Bacillus subtilis sufA – Uncharacterized protein SufA [O32113]

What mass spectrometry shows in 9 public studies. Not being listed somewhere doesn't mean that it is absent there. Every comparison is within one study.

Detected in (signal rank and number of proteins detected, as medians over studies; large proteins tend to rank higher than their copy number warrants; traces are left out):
pellicle biofilm  #680 of 2500 (1 study)
cultured cells  #760 of 1700 (6 studies, 250 to 1100)
spores and germinating cells  #750 of 1500 (1 study)
spores  #770 of 1300 (1 study)

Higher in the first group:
3% ethanol (60 min) vs untreated [Bacillus subtilis PY79 wild-type cells]: 2.1× (n=3)
3% ethanol (60 min) vs untreated, in stressosome deletion strain [Bacillus subtilis PY79 cells with clean deletion of rsbRA-rsbS and all other stressosome components]: 2.2× (n=3)
3% ethanol (60 min) vs untreated, in rsbRA/rsbS stop-codon strain [Bacillus subtilis PY79 cells with stop codons in rsbRA and rsbS and deletion of other stressosome components]: 2.1× (n=3)
30 min at 54 °C vs before heat shock, ymcA deletion [Bacillus subtilis cultures grown in LB medium at 37 °C]: 3× (n=3)
60 min at 54 °C vs before heat shock, ymcA deletion [Bacillus subtilis cultures grown in LB medium at 37 °C]: 2.4× (n=3)
ymcA deletion vs wild type, 60 min after shift to 54 °C [Bacillus subtilis cultures grown in LB medium at 37 °C]: 4.5× (n=3)
ymcA deletion vs wild type, late exponential phase [Bacillus subtilis 168 cells grown in LB]: 2.1× (n=4)